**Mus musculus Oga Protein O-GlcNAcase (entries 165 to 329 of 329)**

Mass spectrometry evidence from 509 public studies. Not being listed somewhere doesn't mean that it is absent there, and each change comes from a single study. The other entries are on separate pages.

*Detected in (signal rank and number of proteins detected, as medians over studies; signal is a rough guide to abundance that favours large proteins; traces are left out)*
• gonadal white adipocytes: no. 3100 of 7600 (1 study)
• adipose tissue: no. 2900 of 6500 (1 study)
• preCFU-E bone marrow progenitors: no. 2400 of 4400 (1 study)
• saliva: no. 1900 of 2700 (1 study)
• spleen: no. 3000 of 7000 (10 studies, middle half 2300 to 3300)
• preosteoclasts: no. 2700 of 5600 (1 study)
• small intestine: no. 2800 of 6000 (2 studies, 2800 to 2900)
• right atrium: no. 2700 of 5500 (2 studies, 2500 to 2900)
• pancreatic cancer cells: no. 3100 of 7100 (1 study)
• late 2-cell embryo: no. 2700 of 5200 (2 studies, 2200 to 3100)
• heart: no. 2600 of 4800 (15 studies, middle half 2200 to 2800)
• intestinal organoids: no. 2700 of 5300 (2 studies, 2500 to 2900)
• activated CD4+ T cells: no. 2600 of 4800 (1 study)
• blood basophils: no. 2300 of 3700 (1 study)
• GT1-7 cells: no. 2300 of 3700 (1 study)
• spleen B cells: no. 2900 of 5900 (2 studies, 2700 to 3100)
• spleen T cells: no. 2200 of 3300 (1 study)
• hematopoietic progenitor cells: no. 3100 of 6600 (1 study)
• left atrium: no. 2800 of 5300 (2 studies, 2700 to 2800)
• brain endothelial cells: no. 3200 of 7200 (1 study)
• bone marrow neutrophils: no. 2500 of 4200 (1 study)
• Hoxb8-derived macrophages: no. 2700 of 5100 (2 studies, 1600 to 3900)
• epididymal white adipose tissue: no. 3100 of 6700 (2 studies, 2700 to 3600)
• subcutaneous adipose tissue: no. 3000 of 6200 (2 studies, 1900 to 4200)
• Y1 cells: no. 2200 of 3400 (1 study)
• AML cells: no. 2900 of 5600 (1 study)
• blastocyst: no. 2700 of 4400 (3 studies, 1300 to 3100)
• kidney tubules: no. 3100 of 6100 (2 studies, 2900 to 3300)
• cultured microglia: no. 3300 of 7000 (1 study)
• lung tumor: no. 2900 of 5000 (2 studies, 2600 to 3100)
• skin fibroblasts: no. 3000 of 5400 (1 study)
• BV-2 cells: no. 3200 of 6100 (4 studies, 1600 to 3500)
• immortalized bone marrow-derived macrophages: no. 2900 of 5100 (3 studies, 2800 to 2900)
• fetal liver HSPCs: no. 2500 of 3800 (1 study)
• diaphragm: no. 3300 of 6100 (1 study)
• spinal cord macrophages: no. 3800 of 8400 (1 study)
• microglia: no. 3300 of 6100 (8 studies, middle half 2300 to 3500)
• bEnd.3 cells: no. 3100 of 5300 (2 studies, 2900 to 3200)
• stomach: no. 3700 of 7700 (3 studies, 3200 to 4300)
• marginal zone B cells: no. 3000 of 4900 (1 study)
• liver: no. 3400 of 6500 (29 studies, middle half 2800 to 3600)
• splenic marginal zone B cells: no. 3000 of 4900 (1 study)
• immortalized macrophages: no. 3000 of 4900 (1 study)
• intestinal epithelial cells: no. 3600 of 7300 (1 study)
• bone marrow: no. 3800 of 7600 (2 studies, 3600 to 4000)
• Paneth cells (Mus musculus with Salmonella enterica): no. 2900 of 4600 (1 study)
• J774A.1 cells: no. 3400 of 5900 (1 study)
• liver sinusoidal endothelial cells: no. 3500 of 6500 (1 study)
• subcutaneous white adipose tissue: no. 3600 of 6900 (2 studies, 3200 to 4100)
• pancreatic epithelial cells: no. 3200 of 5400 (1 study)
• brown adipose tissue: no. 3500 of 6100 (2 studies, 2700 to 4200)
• intestinal crypts: no. 2800 of 4100 (1 study)
• blood myeloid cells: no. 3500 of 6000 (1 study)
• forearm bone: no. 3600 of 6400 (1 study)
• Paneth cells: no. 3100 of 4600 (1 study)
• femur: no. 3600 of 6200 (1 study)
• bone marrow inflammatory monocytes: no. 3800 of 6700 (1 study)
• peritoneal exudate cells: no. 3200 of 4700 (1 study)
• intestine: no. 4000 of 7600 (3 studies, 2200 to 4500)
• pelvis: no. 3700 of 6100 (1 study)
• skeletal muscle: no. 3900 of 6500 (3 studies, 2500 to 4600)
• peritoneal macrophages: no. 4000 of 6800 (1 study)
• large intestine: no. 4200 of 7300 (1 study)
• gonadal adipose tissue: no. 3900 of 6400 (1 study)
• round spermatids: no. 3700 of 5200 (1 study)
• pancreas: no. 4700 of 7400 (2 studies, 4600 to 4800)

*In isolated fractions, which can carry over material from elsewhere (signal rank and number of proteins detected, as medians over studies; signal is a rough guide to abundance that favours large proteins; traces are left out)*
• cortical neuron neurites, neurites: no. 570 of 4500 (1 study)
• cerebral cortex, synaptoneurosomes: no. 920 of 8600 (1 study)
• brain, extracellular vesicles: no. 660 of 3700 (1 study)
• cortical neuron soma, soma: no. 1000 of 5800 (1 study)
• MH-S cells, extracellular vesicles: no. 880 of 4300 (1 study)
• cerebral cortex, cytosol: no. 1200 of 8200 (1 study)
• small intestinal epithelial cells, cytosol: no. 970 of 4900 (1 study)
• SCLC cells, extracellular vesicles: no. 660 of 2300 (1 study)
• hippocampus, cytosol: no. 1300 of 7800 (1 study)
• T-cell blasts, T-cell immunological synaptosomes: no. 890 of 3300 (1 study)
• heart left ventricle, soluble fraction: no. 1100 of 3800 (1 study)
• hippocampus, synaptosomes: no. 1300 of 4800 (1 study)
• embryonic stem cells, nucleus: no. 1200 of 4200 (1 study)
• cerebral cortex, synaptosomes: no. 1300 of 4800 (1 study)
• bone marrow, cytoplasm: no. 1800 of 7300 (1 study)
• striatum, synaptosomes: no. 2300 of 7800 (1 study)

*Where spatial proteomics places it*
• cytosol: E14TG2a cells
• cytoplasm: liver

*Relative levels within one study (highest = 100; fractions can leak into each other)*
• brain 100, kidney 52, liver 28
• thymus 100, spleen 29
• brain 100, kidney 52, liver 44
• brain 100, small intestine 61, kidney 57, spleen 50, down to subcutaneous white adipose tissue 38
• fractions of neural stem cells: cytosol 100, whole 56, nucleus 7
• frontal cortex 100, striatum 89, hippocampus 87, septum 84, down to cerebellum 44
• fractions of 4T1 cells: large extracellular vesicles 100, 2800 g pellet 82, small extracellular vesicles 76, blebbisomes 67, down to motile vesicles 35

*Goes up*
• Lactobacillus reuteri lysate vs untreated, day 8 of differentiation — 3T3-L1 adipocytes differentiated in culture — 2-fold (n=4)
• LPS + IL-4 stimulation vs naive — primary B cells from mouse lymph nodes, activated in culture — 2.2-fold (n=3)
• rapamycin vs no rapamycin, both with anti-IgM + anti-CD40 + IL-4 — primary B cells from mouse lymph nodes, activated in culture — 1.7-fold (n=3)
• activated vs naive — primary B cells from mouse lymph nodes — 1.6-fold (n=3)
• LPS and IL-4 (24 h) vs naive — CD19+ B cells sorted from lymph nodes of adult C57BL/6 mice — 1.5-fold (n=3)
• anti-CD40 (40 h) vs naive — B cells purified from lymph nodes of adult C57BL/6 mice — 1.7-fold (n=3)
• anti-CD40 + IL-4 (40 h) vs naive — B cells purified from lymph nodes of adult C57BL/6 mice — 1.8-fold (n=3)
• anti-IgM (40 h) vs naive — B cells purified from lymph nodes of adult C57BL/6 mice — 2.5-fold (n=3)
• anti-IgM + anti-CD40 (40 h) vs naive — B cells purified from lymph nodes of adult C57BL/6 mice — 2.3-fold (n=3); this study has 2 more such comparisons
• Emc3 knockout vs floxed control — brown adipose tissue of mice — 1.7-fold (n=3)
• CD3/CD28 stimulation for 48 h vs not stimulated, Foxk1 knockout — CD8+ T cells from wild-type mice — 1.6-fold (n=4)
• DSS colitis day 10 vs healthy — decellularized extracellular matrix of colon from mice — 2.9-fold (n=5)
• DSS colitis day 80 vs healthy — decellularized extracellular matrix of colon from mice — 2-fold (n=5)
• 50 nM rapamycin (40 h) vs DMSO in Ctu1 knockout cells — mouse EPP2 pancreatic cancer cells with doxycycline-induced Cas9 — 1.5-fold (n=5)
• 72 h vs 0 h — mouse embryonic stem cell-derived gastruloids — 1.9-fold (n=3)
• 96 h vs 0 h — mouse embryonic stem cell-derived gastruloids — 2.4-fold (n=3)
• 120 h vs 0 h — mouse embryonic stem cell-derived gastruloids — 2.5-fold (n=3)
• medium from Atg7 knockout adipocytes vs medium from wild type adipocytes, both on high-fat diet — medium conditioned for 24 h by gonadal white adipose tissue adipocytes from high-fat-diet-fed mice — 1.8-fold (n=4)
• Mycobacterium tuberculosis infection (MOI 5, 24 h) vs uninfected — J774.2 mouse macrophage cells — 1.5-fold (n=3)
• Slc33a1 knockout with empty vector vs Slc33a1 cDNA add-back — Slc33a1 knockout KPK mouse lung cancer cells — 1.3-fold (n=3)
• hepatocyte-specific HyD-LIR-Venus expression (Alb-Cre) vs HyD-LIR flox/flox control without Cre — livers of 5-week-old HyD-LIR flox/flox mice — 2.3-fold
• hepatocyte-specific Atg7 knockout vs control — cytoplasmic fraction of livers from 3-month-old C57BL/6 mice — 5.2-fold
• hepatocyte Atg7 knockout with p62 S351A vs control — cytoplasmic fraction of livers from 3-month-old C57BL/6 mice — 3.6-fold
• 32 °C vs 37 °C, both in 350 mOsm/l medium — quiescent primary lung fibroblasts from mice, grown to confluence in culture — 1.3-fold (n=2)
• 4F mini-oocytes (day 21) vs in vivo fully grown oocytes — oocyte-like cells (mini-oocytes) induced in culture from mouse embryonic stem cells vs fully grown oocytes collected from ovaries of mice — 4.7-fold (n=3)
• 8F mini-oocytes (day 21) vs in vivo fully grown oocytes — oocyte-like cells (mini-oocytes) induced in culture from mouse embryonic stem cells vs fully grown oocytes collected from ovaries of mice — 2.5-fold (n=3)
• postnatal day 5 vs day 2 — oocytes isolated from mouse ovaries — 1.6-fold (n=6)
• cerulein-induced acute pancreatitis vs sham — pancreas of mice — 2.3-fold (n=6)
• round spermatids vs late diplotene spermatocytes — sorted male germ cells from mouse testis — 4.3-fold (n=3)

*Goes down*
• Eif4a1 knockout vs wild type — splenic B cells from Cd23-cre mice activated for 24 h on CD40L-expressing feeder cells with IL-4 — 1.7-fold (n=3)
• blastocyst vs full-grown oocyte — blastocysts from C57BL/6J female x PWK/PhJ male mice, cultured in vitro from 8-cell embryos vs full-grown oocytes of C57BL/6J female mice — 2.6-fold (n=2)
• 4 weeks vs 1 week of age — brain of C57BL/6J mice — 1.9-fold (n=9)
• Zbed6 knockout vs wild type — C2C12 mouse myoblast cells — 2-fold
• CD3/CD28 activation for 24 h vs non-stimulated, empty vector — primary CD4+ T cells from mice transduced with an empty vector — 1.5-fold (n=4)
• CD3/CD28 activation for 48 h vs non-stimulated, empty vector — primary CD4+ T cells from mice transduced with an empty vector — 1.9-fold (n=4)
• wild-type C. rodentium-attached cells (6 dpi) vs uninfected — EpCAM+ colonic epithelial cells sorted from distal colon of C57BL/6 mice — 1.4-fold (n=3)
• CRM12 C. rodentium-attached cells (6 dpi) vs uninfected — EpCAM+ colonic epithelial cells sorted from distal colon of C57BL/6 mice — 1.4-fold (n=3)
• serum/LIF steady state vs 2iL ground state — mouse E14Tg2a embryonic stem cells — 1.6-fold (n=3)
• 2iL to serum/LIF for 1 day vs 2iL — mouse E14Tg2a embryonic stem cells — 1.8-fold (n=3)
• 2iL to serum/LIF for 3 days vs 2iL — mouse E14Tg2a embryonic stem cells — 1.8-fold (n=3)
• 2iL to serum/LIF for 7 days vs 2iL — mouse E14Tg2a embryonic stem cells — 1.5-fold (n=3)
• heterozygous Chchd10 mutant knock-in vs wild type — heart tissue of mice — 1.7-fold (n=4)
• CMTR1 conditional knockout (Emx1-Cre) vs wild type — hippocampus of 10-week-old male mice — 1.4-fold (n=4)
• day 4 neutrophils vs day 0 progenitors, control cells — neutrophils differentiated from mouse Hoxb8 cells for 4 days vs mouse Hoxb8 cell-derived progenitors, before differentiation — 1.6-fold (n=3)
• NPLC0393 vs no NPLC0393, both with CCl4 — liver of male C57BL/6 mice — 1.4-fold (n=3)
• IL-4 vs untreated — cultured primary mouse mast cells — 1.6-fold (n=4)
• IgE and IL-4 vs untreated — cultured primary mouse mast cells — 2-fold (n=4)
• osmotic stress (sucrose 450 mosm/L, 24 h) vs control medium, both mock transfected — mouse embryonic fibroblast (MEF) cells — 1.5-fold (n=5)
• osmotic stress (sucrose 450 mosm/L, 24 h) vs control medium, both Bpgm knockdown — mouse embryonic fibroblast (MEF) cells — 1.7-fold (n=5)
• cycloheximide vs control — mouse NIH/3T3 fibroblasts — 1.7-fold (n=4)
• postnatal day 15 vs day 10 — oocytes isolated from mouse ovaries — 3.7-fold (n=6)
• zygotene vs leptotene spermatocytes — sorted male germ cells from mouse testis — 1.7-fold (n=3)

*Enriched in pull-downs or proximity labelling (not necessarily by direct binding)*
• ATG7(2) pull-down vs empty vector pull-down — anti-FLAG pull-downs from Atg7 knockout mouse embryonic fibroblasts — 2.3-fold (n=3)
• PSD-targeted TurboID vs no TurboID — streptavidin pull-downs from somatosensory cortex of Tlx3-Cre mice (layer 5 IT neurons) — 2.2-fold (n=2)

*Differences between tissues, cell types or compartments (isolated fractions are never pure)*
• MoVes vs small EVs — extracellular vesicles from mouse 4T1 breast cancer cells — 1.8-fold lower (n=3)
• MoVes vs large EVs — extracellular vesicles from mouse 4T1 breast cancer cells — 3.1-fold lower (n=3)
• brain capillary fraction vs whole brain lysate — Mus musculus — 5.5-fold lower (n=4)
• isolated brain endothelial cells vs full brain tissue — Mus musculus — 4.6-fold lower (n=4)
• cerebellum vs frontal cortex — Mus musculus — 2.3-fold lower (n=8)
• dorsal spinal cord vs dorsal root ganglia — Mus musculus — 1.9-fold higher (n=6)
• kidney vs brain — Mus musculus — 1.9-fold lower (n=2)
• kidney vs brain — Mus musculus — 2-fold lower (n=2)
• liver vs brain — Mus musculus — 3.6-fold lower (n=2)
• liver vs brain — Mus musculus — 2.3-fold lower (n=2)
• nucleus vs whole cell input — mouse neural stem cells — 8.1-fold lower (n=4)
• nucleus vs cytosol — mouse neural stem cells — 15-fold lower (n=4)
• sorted mast cells vs total peritoneal exudate cells — Mus musculus — 2.9-fold higher (n=6)
• TIS vs parental cell lysate — Mus musculus T-cell blasts — 2.9-fold higher (n=3)
• exosomes vs parental cell lysate — Mus musculus T-cell blasts — 2.6-fold lower (n=3)
• exosomes vs parental cell lysate — Mus musculus T-cell blasts — 1.6-fold higher (n=3)
• thymus vs spleen — Mus musculus — 3-fold higher (n=3)

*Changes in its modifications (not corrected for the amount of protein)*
• S364 phosphorylation (Q9EQQ9): EPO vs untreated, wild-type JAK2 — mouse Ba/F3 pro-B cells expressing JAK2 — 2.7-fold higher (n=4)
• S364 phosphorylation (Q9EQQ9): 32 °C vs 37 °C, both in 350 mOsm/l medium — quiescent primary lung fibroblasts from mice, grown to confluence in culture — 1.8-fold higher (n=2)
• S511 phosphorylation (Q9EQQ9): Ybx1 shRNA knockdown vs non-targeting shRNA — mouse Ba/F3 pro-B cells expressing JAK2 V617F — quantified only in Ybx1 knockdown (n=4)